**Rattus norvegicus Thy-1 membrane glycoprotein (Thy1)**

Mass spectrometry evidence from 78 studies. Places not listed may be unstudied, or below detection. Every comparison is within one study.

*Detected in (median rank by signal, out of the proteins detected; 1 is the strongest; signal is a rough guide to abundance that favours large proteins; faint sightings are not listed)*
  cultured neuronal cells — #16 of 6300 (1 study)
  thymus — #51 of 3800 (1 study)
  spinal cord — #79 of 5500 (4 studies, 52 to 180)
  brain — #81 of 3000 (8 studies, middle half 32 to 310)
  medial amygdala — #99 of 4500 (1 study)
  glomerulus — #120 of 6200 (1 study)
  bone marrow mesenchymal stromal cells — #160 of 7300 (1 study)
  cerebral cortex — #130 of 3900 (1 study)
  neocortex — #120 of 3300 (1 study)
  spinal dorsal horn — #130 of 1700 (1 study)
  hippocampus — #220 of 3600 (10 studies, middle half 74 to 470)
  frontal cortex — #370 of 5800 (2 studies, 110 to 630)
  trigeminal ganglion — #390 of 4800 (1 study)
  cochlea — #430 of 2000 (1 study)
  kidney tubules — #790 of 5900 (1 study)
  astrocytes — #310 of 780 (1 study)
  spleen — #600 of 2600 (1 study)
  prostate — #850 of 3900 (1 study)
  biotube graft — #590 of 1600 (1 study)
  cerebrospinal fluid — #330 of 480 (1 study)
  cardiomyocytes — #960 of 4000 (1 study)
  submandibular gland — #1100 of 4700 (1 study)
  PC12 cells — #1000 of 3600 (3 studies, 94 to 1200)
  lateral septum — #1000 of 3800 (1 study)
  retina — #470 of 690 (1 study)
  kidney — #1400 of 6200 (4 studies, 1200 to 1700)
  skeletal muscle — #1100 of 3400 (1 study)
  blood — #750 of 1400 (1 study)
  nucleus accumbens — #1600 of 5900 (2 studies, 71 to 3100)
  visual cortex — #960 of 1900 (1 study)
  cortical neurons — #1500 of 4700 (1 study)
  colon — #1100 of 1800 (1 study)
  left atrium — #2000 of 5600 (1 study)
  neurointermediate lobe of pituitary — #2300 of 7400 (2 studies, 2200 to 2500)
  right atrium — #2100 of 5700 (1 study)
  urine — #1300 of 1900 (1 study)
  INS-1 cells — #2200 of 5000 (1 study)
  lung — #2900 of 7600 (2 studies, 2500 to 3200)
  atrial cardiomyocytes — #2200 of 4400 (1 study)
  cardiac fibroblasts — #1800 of 2800 (1 study)
  INS-1E cells — #3500 of 10000 (1 study)
  INS-1 832/13 cells — #2000 of 3200 (1 study)
  medial prefrontal cortex — #2400 of 4500 (1 study)
  RCS cells — #2200 of 3400 (1 study)
  right ventricle — #2900 of 5300 (1 study)
  heart left ventricle — #2600 of 3900 (1 study)
  heart — #3000 of 4600 (5 studies, 1200 to 4300)
  left ventricle — #3200 of 5400 (1 study)

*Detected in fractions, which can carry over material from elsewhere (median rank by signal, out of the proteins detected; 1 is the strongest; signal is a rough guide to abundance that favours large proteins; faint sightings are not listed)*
  cultured neuronal cells, culture medium — #8 of 2900 (1 study)
  cortical neurons, cell surface — #7 of 830 (1 study)
  brain, synaptic vesicles — #48 of 2300 (2 studies, 37 to 60)
  hippocampus, synaptosomes — #70 of 2100 (1 study)
  PC12 cells, culture medium — #97 of 1600 (2 studies, 90 to 100)
  striatum, membranes — #140 of 2400 (1 study)
  prefrontal cortex, non-synaptic mitochondria — #170 of 960 (1 study)
  frontal cortex, synaptosomes — #470 of 6700 (1 study)
  prefrontal cortex, synaptosomes — #310 of 1800 (1 study)
  prefrontal cortex, synaptosol — #220 of 850 (1 study)
  L6 myoblasts, membranes — #610 of 6200 (1 study)
  INS-1E cells, nucleus — #1200 of 9300 (1 study)
  hippocampus, synaptoneurosomes — #920 of 3800 (1 study)

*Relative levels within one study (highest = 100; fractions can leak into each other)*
  brain 100, spleen 4, kidney 2, skeletal muscle 1, down to testis 1
  skeletal muscle 100, kidney 70, lung 23, testis 10
  fractions of INS-1E cells: nucleus 100, whole 16, membranes 16, cytoplasm 5

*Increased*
  ATG5 knockout vs wild type, in rat PC12 cells (total cell lysate): 1.5× (n=3)

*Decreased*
  1 day of differentiation vs undifferentiated myoblasts, in membrane-enriched fraction of rat L6 myoblast cell line differentiated into myotubes: 1.6× (n=3)
  3 days of differentiation vs undifferentiated myoblasts, in membrane-enriched fraction of rat L6 myoblast cell line differentiated into myotubes: 2.9× (n=3)
  7-day myotubes vs undifferentiated myoblasts, in membrane-enriched fraction of rat L6 myoblast cell line differentiated into myotubes: 3.1× (n=3)

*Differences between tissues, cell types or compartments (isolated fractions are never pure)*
  synaptic vesicle fraction vs synaptosome fraction, in Rattus norvegicus brain: 2.1× higher (n=3)
  brain vs liver, in Rattus norvegicus: quantified only in brain (n=3)
  C6 glioma cells vs astrocytes, in Rattus norvegicus: quantified only in Astrocytes alone (n=11)
  cardiac fibroblasts vs cardiomyocytes, in Rattus norvegicus: quantified only in fibroblasts (n=3)
  defect callus with scaffold vs contralateral bone, non-diabetic rats, 21 days, in femoral bone tissue of rats: 1.9× higher (n=4)
  defect callus with scaffold vs contralateral bone, diabetic rats, 21 days, in femoral bone tissue of rats: 2.5× higher (n=4)
  cytoplasm vs total lysate, in Rattus norvegicus INS-1E cells: 4.5× lower (n=3)
  nucleus vs total lysate, in Rattus norvegicus INS-1E cells: 5.8× higher (n=3)
  kidney vs lung, in Rattus norvegicus: 2.6× higher (n=8, technical repeats)
  tubules vs glomeruli, after ex vivo perifusion, in Rattus norvegicus: 7.9× lower (n=3)
  left atrium vs left ventricle, in heart tissue of rats: 1.9× higher (n=3)
  lung vs kidney, in Rattus norvegicus: 3.3× lower (n=4)
  leg muscle vs kidney, in Rattus norvegicus: 1.5× higher (n=4)
  testis vs kidney, in Rattus norvegicus: 6.7× lower (n=4)